Title: Reticulon-3 (RTN3) in Homo sapiens [O95197] (entries 1 to 249 of 997)

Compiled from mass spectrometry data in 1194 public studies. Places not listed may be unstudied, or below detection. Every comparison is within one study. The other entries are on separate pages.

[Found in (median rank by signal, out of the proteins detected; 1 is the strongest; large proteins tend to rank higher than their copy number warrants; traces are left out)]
* LGG275 astrocytoma cells — no. 38 of 5300 (1 study)
* cultured adipocytes — no. 55 of 6000 (1 study)
* skeletal muscle organoids — no. 43 of 920 (1 study)
* brainstem — no. 120 of 4000 (1 study)
* pelvis — no. 150 of 5400 (1 study)
* temporal cortex — no. 140 of 4800 (2 studies, 120 to 160)
* pheochromocytoma cells — no. 140 of 3600 (1 study)
* cerebral cortex — no. 180 of 5500 (5 studies, 85 to 610)
* patient-derived tumoroids — no. 210 of 6600 (1 study)
* Merkel cell carcinoma xenograft tumor (Homo sapiens with Mus musculus) — no. 260 of 11000 (1 study)
* pelvis bone marrow — no. 210 of 5500 (1 study)
* NCI-H1975 cells — no. 300 of 7900 (1 study)
* dorsolateral prefrontal cortex — no. 180 of 2800 (1 study)
* premotor cortex — no. 220 of 3700 (1 study)
* induced neurons — no. 300 of 5900 (5 studies, 170 to 1500)
* anterior lens capsule — no. 290 of 5500 (1 study)
* HEK293T cells (Homo sapiens with Severe acute respiratory syndrome coronavirus 2) — no. 290 of 5200 (1 study)
* BLM cells — no. 350 of 7700 (1 study)
* microglia — no. 340 of 7200 (1 study)
* blood — no. 240 of 3400 (1 study)
* high-grade glioma — no. 280 of 4600 (1 study)
* iPSC-derived neurons — no. 340 of 6600 (5 studies, 200 to 760)
* patient-derived glioblastoma cells — no. 270 of 4100 (1 study)
* brain organoids (Homo sapiens with Oropouche virus) — no. 300 of 5200 (1 study)
* prostate cancer organoids — no. 360 of 7100 (1 study)
* motor cortex — no. 240 of 3000 (1 study)
* blood neutrophils — no. 270 of 3800 (9 studies, middle half 99 to 320)
* intestinal organoid monolayers (Homo sapiens with microbial community) — no. 360 of 6300 (1 study)
* vertebra bone marrow — no. 340 of 5400 (1 study)
* perirhinal cortex — no. 320 of 4900 (1 study)
* olfactory mucosa — no. 270 of 3300 (1 study)
* SK-MEL-147 cells — no. 420 of 8000 (1 study)
* limbal epithelial stem cells — no. 340 of 4100 (1 study)
* VCaP cells — no. 420 of 6300 (2 studies, 100 to 740)
* Huh7 cells (Homo sapiens with Dengue virus) — no. 230 of 1800 (1 study)
* frontal cortex — no. 340 of 3500 (6 studies, 90 to 780)
* hippocampus — no. 380 of 4100 (4 studies, 180 to 520)
* vertebra — no. 460 of 5700 (1 study)
* colon organoids — no. 360 of 3300 (3 studies, 300 to 1700)
* olfactory bulb — no. 340 of 3000 (2 studies, 96 to 580)
* A549-ACE2 cells (Homo sapiens with Severe acute respiratory syndrome-related coronavirus) — no. 460 of 5700 (1 study)
* iPSC-derived midbrain dopaminergic neurons — no. 510 of 6800 (2 studies, 120 to 900)
* differentiated neurons — no. 360 of 3200 (1 study)
* pluripotent stem cell-derived neurons — no. 400 of 4100 (1 study)
* cortical organoids — no. 450 of 4800 (5 studies, 130 to 1200)
* bone marrow — no. 400 of 3800 (2 studies, 350 to 450)
* entorhinal cortex — no. 450 of 4800 (1 study)
* hepatic stellate cells — no. 530 of 6400 (1 study)
* skull bone marrow — no. 440 of 4300 (1 study)
* visceral adipose tissue — no. 320 of 2300 (3 studies, 250 to 560)
* CA1 region of hippocampus — no. 490 of 5300 (1 study)
* KYSE-270 cells — no. 610 of 8300 (1 study)
* subcutaneous adipose tissue — no. 370 of 3100 (4 studies, 170 to 530)
* interventricular septum — no. 500 of 5400 (1 study)
* cerebellar cortex — no. 270 of 1500 (1 study)
* stem cell-derived islets — no. 470 of 4700 (1 study)
* cytotrophoblast progenitor cells — no. 380 of 2900 (1 study)
* KGN cells — no. 450 of 4100 (3 studies, 320 to 820)
* thoracic aorta — no. 590 of 6800 (1 study)
* COR-L24 cells — no. 660 of 8500 (1 study)
* MAST109 cells — no. 680 of 8700 (1 study)
* LX-2 cells — no. 620 of 7300 (2 studies, 290 to 960)
* MUTZ-3 cells — no. 480 of 4200 (1 study)
* Mast97 cells — no. 700 of 8700 (1 study)
* SU.86.86 cells — no. 670 of 7900 (1 study)
* HEL cells — no. 570 of 5500 (1 study)
* TT cells — no. 700 of 8100 (1 study)
* right atrial appendage — no. 500 of 3900 (1 study)
* infected red blood cells (Plasmodium falciparum with Homo sapiens) — no. 350 of 1900 (1 study)
* iPSC-derived cortical neurons — no. 600 of 5500 (2 studies, 470 to 720)
* AML blasts — no. 620 of 5800 (2 studies, 450 to 780)
* glioblastoma tumor — no. 460 of 3100 (1 study)
* iPSC-derived midbrain progenitor cells — no. 680 of 6700 (1 study)
* Huh7 cells (Homo sapiens with Zika virus) — no. 360 of 1800 (1 study)
* thrombus — no. 360 of 1800 (2 studies, 300 to 410)
* sensorimotor cortex — no. 490 of 3200 (1 study)
* EBC-1 cells — no. 610 of 5000 (2 studies, 280 to 930)
* iPSC-derived cardioids — no. 590 of 4600 (1 study)
* LPS141 cells — no. 710 of 6600 (1 study)
* middle temporal gyrus — no. 500 of 3200 (1 study)
* OVCAR-3 cells — no. 770 of 7300 (3 studies, 750 to 870)
* cultured cancer cells — no. 820 of 8300 (1 study)
* neutrophils — no. 500 of 3100 (4 studies, 110 to 1700)
* low-density neutrophils — no. 520 of 3200 (1 study)
* myotubes — no. 460 of 2500 (3 studies, 410 to 1100)
* NB1 cells — no. 850 of 8300 (2 studies, 640 to 1100)
* IMR-32 cells — no. 530 of 3200 (1 study)
* hESC-derived organoids — no. 800 of 7200 (1 study)
* hepatocyte-like cells — no. 540 of 3300 (1 study)
* colorectal cancer organoids — no. 520 of 3000 (3 studies, 520 to 550)
* endothelial colony forming cells — no. 880 of 8300 (1 study)
* leukocytes — no. 290 of 880 (1 study)
* Ishikawa cells — no. 710 of 5400 (2 studies, 490 to 940)
* peripheral blood AML blasts — no. 730 of 5500 (1 study)
* skin organoid epidermis — no. 820 of 7100 (1 study)
* PC-3 cells — no. 740 of 5800 (10 studies, middle half 600 to 940)
* skeletal muscle myotubes — no. 580 of 3400 (2 studies, 170 to 990)
* Huh7 cells (Homo sapiens with Poliovirus) — no. 420 of 1800 (1 study)
* head and neck squamous cell carcinoma tumor — no. 950 of 9200 (1 study)
* HPAF-II cells — no. 520 of 2700 (3 studies, 430 to 1000)
* hepatic progenitor cells — no. 580 of 3400 (1 study)
* induced hepatocytes — no. 770 of 5900 (1 study)
* monocyte-derived macrophages — no. 720 of 5000 (8 studies, middle half 480 to 1100)
* dentate gyrus — no. 710 of 4900 (1 study)
* saliva (microbial community with Homo sapiens) — no. 360 of 1200 (2 studies, 280 to 440)
* brain — no. 680 of 4500 (4 studies, 620 to 820)
* CuFi-5 cells — no. 620 of 3700 (1 study)
* CD4+ CAR-T cells — no. 740 of 5100 (1 study)
* MFM223 and MDA-MB-231 cells — no. 860 of 6900 (1 study)
* MOLM-13 cells — no. 800 of 5800 (3 studies, 310 to 1700)
* liver sinusoidal endothelial cells — no. 860 of 6800 (1 study)
* peritoneum — no. 190 of 320 (1 study)
* platelets — no. 540 of 2600 (6 studies, 240 to 680)
* NCI-H2030 cells — no. 790 of 5600 (2 studies, 580 to 1000)
* enteroids — no. 840 of 6300 (1 study)
* placenta barrier model — no. 890 of 7000 (1 study)
* intrahepatic cholangiocarcinoma cell lines — no. 550 of 2700 (1 study)
* liver metastasis — no. 910 of 7000 (1 study)
* white matter — no. 490 of 2000 (6 studies, 260 to 2400)
* HEK293A cells — no. 720 of 4400 (1 study)
* RERF-LC-KJ cells — no. 630 of 3300 (1 study)
* pancreatic ductal adenocarcinoma xenograft (Homo sapiens with Mus musculus) — no. 580 of 2800 (1 study)
* glioblastoma cells — no. 880 of 6400 (5 studies, 470 to 4000)
* SW1463 cells — no. 1000 of 8600 (1 study)
* BT-474 cells — no. 990 of 8000 (2 studies, 900 to 1100)
* glioma stem cells — no. 940 of 7000 (3 studies, 730 to 960)
* retina — no. 720 of 4100 (2 studies, 540 to 900)
* differentiated neural progenitor cells — no. 870 of 5900 (1 study)
* D283 Med cells — no. 1100 of 9600 (1 study)
* HL-60 cells — no. 700 of 3800 (3 studies, 350 to 920)
* KCNR cells — no. 1100 of 8700 (1 study)
* diffuse intrinsic pontine glioma cells — no. 580 of 2600 (1 study)
* cerebellum — no. 700 of 3700 (5 studies, 130 to 1700)
* OV231 cells — no. 970 of 7200 (1 study)
* UM-UC-3 cells — no. 830 of 5200 (1 study)
* EGI-1 cells — no. 880 of 5800 (1 study)
* blood platelets — no. 670 of 3200 (3 studies, 420 to 1500)
* bone marrow mesenchymal stromal cells — no. 820 of 4800 (2 studies, 380 to 1300)
* NT2 cells — no. 920 of 6100 (2 studies, 820 to 1000)
* peripheral blood leukocytes — no. 760 of 4100 (1 study)
* MCF10A cells — no. 830 of 4900 (8 studies, middle half 730 to 1100)
* substantia nigra — no. 680 of 3200 (4 studies, 260 to 830)
* PEO1 cells — no. 960 of 6300 (1 study)
* HT-1080 cells — no. 860 of 5000 (5 studies, 780 to 2100)
* Huh7 xenograft tumor (Homo sapiens with Mus musculus) — no. 810 of 4400 (1 study)
* hepatocyte spheroids — no. 710 of 3400 (2 studies, 560 to 860)
* 1411H cells — no. 560 of 2100 (1 study)
* low-grade serous ovarian carcinoma cell lines — no. 930 of 5500 (1 study)
* RCC4 cells — no. 1000 of 6300 (1 study)
* MKL-1 cells (Homo sapiens with Merkel cell polyomavirus) — no. 790 of 3900 (1 study)
* adipocytes — no. 770 of 3700 (2 studies, 92 to 1500)
* DKFZ-BT66 cells — no. 960 of 5700 (1 study)
* BT40 cells — no. 860 of 4600 (1 study)
* prostate cancer cells — no. 1200 of 8400 (2 studies, 1100 to 1200)
* PLB-985 cells — no. 980 of 5900 (1 study)
* pericytes — no. 1000 of 6500 (1 study)
* cerebral thrombus — no. 300 of 530 (1 study)
* iPSC-derived astrocytes (Homo sapiens with JC polyomavirus) — no. 1100 of 7600 (1 study)
* neuroepithelial stem cells — no. 730 of 3200 (1 study)
* peripheral blood leukemia cells — no. 970 of 5600 (3 studies, 790 to 1600)
* Ewing sarcoma cells — no. 1100 of 7300 (1 study)
* epiretinal membrane — no. 440 of 1200 (1 study)
* hTERT-BJ-5ta fibroblasts — no. 630 of 2300 (1 study)
* 3D bone model — no. 750 of 3300 (1 study)
* dermal fibroblasts — no. 980 of 5700 (9 studies, middle half 600 to 1200)
* U251 cells — no. 960 of 5400 (3 studies, 780 to 3000)
* NCI-H292 cells — no. 1000 of 6000 (1 study)
* Huh7 cells (Homo sapiens with MERS coronavirus) — no. 1100 of 6900 (1 study)
* iPSC-derived microglia — no. 910 of 4800 (4 studies, 210 to 2700)
* T-REx-293 cells — no. 1100 of 7100 (2 studies, 880 to 1300)
* SET-2 cells — no. 1000 of 5900 (1 study)
* T cells — no. 840 of 4000 (5 studies, 680 to 1800)
* NUGC-4 cells — no. 640 of 2300 (1 study)
* T-ALL cells — no. 920 of 4800 (2 studies, 480 to 1400)
* colon submucosa/wall — no. 730 of 3000 (1 study)
* neural progenitor cells — no. 1100 of 6500 (4 studies, 520 to 3100)
* parietal cortex — no. 820 of 3700 (1 study)
* neural stem cells — no. 1200 of 8400 (2 studies, 550 to 1900)
* iPSC-derived astrocytes — no. 1100 of 6800 (4 studies, 470 to 2100)
* intracellular in epithelial cells (Pseudomonas aeruginosa with Homo sapiens) — no. 880 of 4200 (1 study)
* bile — no. 610 of 2000 (2 studies, 98 to 1100)
* H1299 cells — no. 1200 of 7500 (2 studies, 400 to 2000)
* gingival crevicular fluid (Homo sapiens with microbial community) — no. 680 of 2500 (1 study)
* OV81.2 cells — no. 1200 of 7200 (1 study)
* OVCAR-8 cells — no. 1100 of 6000 (3 studies, 340 to 2500)
* HFE145 cells — no. 680 of 2400 (1 study)
* lymphoma cell lines — no. 1300 of 9100 (1 study)
* occipital cortex — no. 860 of 3800 (1 study)
* LS174T cells — no. 960 of 4700 (2 studies, 570 to 1300)
* muscle-tendon tissue — no. 770 of 3000 (1 study)
* bone marrow stromal cells — no. 740 of 2800 (2 studies, 490 to 1000)
* T24 cells — no. 1100 of 6400 (2 studies, 1000 to 1200)
* RD cells — no. 1200 of 7700 (2 studies, 950 to 1500)
* ovarian tumor — no. 1200 of 7300 (3 studies, 520 to 2300)
* gastric cancer cell lines — no. 1200 of 7500 (1 study)
* PNT1A cells — no. 1000 of 5300 (1 study)
* cerebral organoids — no. 1000 of 5400 (9 studies, middle half 770 to 1500)
* LS1034 cells — no. 1300 of 7900 (1 study)
* fibroblasts — no. 1100 of 5700 (6 studies, 300 to 4000)
* temporal lobe — no. 880 of 3800 (1 study)
* brain microvascular endothelial cells — no. 1200 of 6500 (2 studies, 690 to 1600)
* circulating osteoprogenitor cells — no. 770 of 2900 (1 study)
* pancreatic islets — no. 990 of 4700 (3 studies, 970 to 1400)
* ABC-1 cells — no. 840 of 3300 (1 study)
* intermediate monocytes — no. 940 of 4100 (1 study)
* THP-1 cells — no. 1000 of 5100 (15 studies, middle half 450 to 1400)
* pancreatic cancer cells — no. 930 of 4000 (1 study)
* prefrontal cortex — no. 600 of 1600 (3 studies, 250 to 660)
* NB4 cells — no. 1000 of 4900 (2 studies, 780 to 1300)
* trophoblast stem cells — no. 1100 of 5200 (2 studies, 900 to 1200)
* MIA PaCa-2 cells — no. 1100 of 5200 (9 studies, middle half 930 to 1700)
* MCF7-TR cells — no. 530 of 1300 (1 study)
* kidney endothelial cells — no. 1400 of 8500 (1 study)
* QH cells — no. 890 of 3500 (1 study)
* cardiac fibroblasts — no. 840 of 3200 (2 studies, 600 to 1100)
* SKM-1 cells — no. 1200 of 6000 (1 study)
* teratoma — no. 880 of 3400 (1 study)
* HSMM-C3 cells — no. 970 of 4100 (1 study)
* nasal epithelium ALI culture (Homo sapiens with Severe acute respiratory syndrome coronavirus 2) — no. 990 of 4300 (1 study)
* HEK293 cells — no. 1200 of 6000 (43 studies, middle half 720 to 1600)
* hippocampal graft (Homo sapiens with Mus musculus) — no. 1300 of 7600 (1 study)
* K562 cells — no. 1200 of 6000 (22 studies, middle half 630 to 1900)
* brown adipocytes — no. 840 of 3100 (1 study)
* lung — no. 1000 of 4700 (5 studies, 690 to 1600)
* ML-2 cells — no. 1200 of 5800 (1 study)
* THP-1 cells (Homo sapiens with Semliki Forest virus) — no. 1100 of 4900 (1 study)
* cardiac endothelial cells — no. 1400 of 8400 (1 study)
* skin mast cells — no. 830 of 2900 (1 study)
* carotid atherosclerotic plaque — no. 850 of 3000 (2 studies, 660 to 1000)
* nasal epithelium ALI culture — no. 1000 of 4300 (1 study)
* 2-cell embryo — no. 1200 of 6100 (1 study)
* NT2-D1 cells — no. 1100 of 4800 (1 study)
* AC16 cells — no. 1200 of 6500 (2 studies, 1200 to 1300)
* H460 cells — no. 1300 of 6500 (1 study)
* A1847 cells — no. 1000 of 4400 (1 study)
* HFF-1 cells (Homo sapiens with Human betaherpesvirus 5) — no. 1100 of 5100 (1 study)
* NCI-H1650 cells — no. 910 of 3300 (1 study)
* SK-MEL-2 cells — no. 1300 of 6600 (1 study)
* sputum — no. 740 of 2200 (2 studies, 550 to 940)
* RH36 cells — no. 1000 of 4300 (1 study)
* HEK293 Flp-In cells — no. 1500 of 8400 (1 study)
* SH-SY5Y cells — no. 1400 of 7300 (14 studies, middle half 1000 to 2000)
* medulla oblongata — no. 870 of 2900 (1 study)
* primary hepatocytes — no. 1100 of 4900 (3 studies, 1100 to 2000)
* exocrine pancreas — no. 1200 of 5800 (2 studies, 860 to 1600)
* MO3.13 cells — no. 910 of 3200 (1 study)
* OCI-AML2 cells — no. 1300 of 6100 (1 study)
* frontal lobe — no. 880 of 2900 (1 study)
* sonicate fluid — no. 850 of 2700 (1 study)